## Homo sapiens Ras GTPase-activating protein 4B (RASA4B)

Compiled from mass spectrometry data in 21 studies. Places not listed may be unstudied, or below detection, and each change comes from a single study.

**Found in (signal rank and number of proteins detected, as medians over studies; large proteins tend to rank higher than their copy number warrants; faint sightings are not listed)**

• placental villi (Homo sapiens with Zika virus); #120 of 3200 (1 study)
• placental villi; #130 of 3200 (1 study)
• GSC456 glioblastoma stem cells; #2400 of 7000 (1 study)
• pleura; #2800 of 5500 (1 study)
• HCT116 cells; #4200 of 11000 (1 study)
• mesangial cells; #3400 of 6800 (1 study)
• monocyte-derived macrophages; #3500 of 6300 (2 studies, 3200 to 3800)
• HaCaT cells (Homo sapiens with Human alphaherpesvirus 1); #3800 of 6600 (1 study)
• U2OS cells; #4500 of 8700 (2 studies, 3400 to 5700)
• tumor; #4200 of 6200 (1 study)
• HFFF2 cells (Homo sapiens with Human betaherpesvirus 5); #4400 of 6800 (1 study)
• SH-SY5Y cells; #5000 of 8700 (3 studies, 3300 to 5900)
• fibroblasts (Homo sapiens with Human betaherpesvirus 5); #4600 of 6900 (1 study)
• pancreatic islets; #4600 of 6900 (1 study)
• HFFF2 cells; #4600 of 6700 (1 study)
• HaCaT cells; #5100 of 8100 (2 studies, 3900 to 6200)
• D283 Med cells; #5600 of 9600 (1 study)
• HT-29 cells; #5600 of 9400 (2 studies, 5400 to 5700)
• HFFF-TERT fibroblasts (Homo sapiens with Human betaherpesvirus 5); #5200 of 7800 (1 study)
• MDA-MB-468 cells; #7300 of 11000 (1 study)

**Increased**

• day 11 of differentiation vs day 0 iPSCs, in human Ff-I01 iPSCs differentiated into hepatocyte-like cells in 2D culture: 2× (n=3)
• day 13 of differentiation vs day 0 iPSCs, in human Ff-I01 iPSCs differentiated into hepatocyte-like cells in 2D culture: 3.6× (n=3)
• day 17 of differentiation vs day 0 iPSCs, in human Ff-I01 iPSCs differentiated into hepatocyte-like cells in 2D culture: 4.3× (n=2)
• day 21 of differentiation vs day 0 iPSCs, in human Ff-I01 iPSCs differentiated into hepatocyte-like cells in 2D culture: 3.1× (n=3)
• heterozygous USP7 knockout vs wild type, differentiated, in human SH-SY5Y neuroblastoma cells: 2.4× (n=3)
• late-onset Alzheimer's disease vs age-matched cognitively unimpaired older controls, in post-mortem middle temporal lobe grey matter from human donors: 1.5× (n=31)

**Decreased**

• LPS (24 h) vs unstimulated, in human iPSC-derived macrophages (KOLF2 line) differentiated in culture: 3× (n=3)
• differentiated vs undifferentiated, wild type, in human SH-SY5Y neuroblastoma cells: 2.1× (n=3)

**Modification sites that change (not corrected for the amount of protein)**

• S760 phosphorylation (C9J798): 10% serum (10 min) vs untreated, in human cardiac myocytes (HCM) in culture: 18× higher (n=4)
• S760 phosphorylation (C9J798): 10% serum (10 min) vs untreated, in human HaCaT cells: 2.5× higher (n=4)